# MTAP, S-methyl-5-thioadenosine phosphorylase, Macaca fascicularis

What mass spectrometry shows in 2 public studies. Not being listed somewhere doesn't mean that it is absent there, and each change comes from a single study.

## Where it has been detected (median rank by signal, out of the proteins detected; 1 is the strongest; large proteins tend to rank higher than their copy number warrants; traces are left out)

* spinal cord: rank 1500 of 5200 (1 study)
* liver: rank 1600 of 4300 (1 study)
* cerebral cortex: rank 2300 of 5300 (1 study)